## APZ42_017869 (Aminopeptidase NPEPL1), Daphnia magna [A0A0P6A2L9]

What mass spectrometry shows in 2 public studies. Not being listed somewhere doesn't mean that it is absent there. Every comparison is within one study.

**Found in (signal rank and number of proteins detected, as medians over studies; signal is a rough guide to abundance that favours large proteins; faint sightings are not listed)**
- gut [rank 480 of 5000 (1 study)]
- whole body [rank 890 of 4400 (1 study)]
- whole organism [rank 870 of 2300 (1 study)]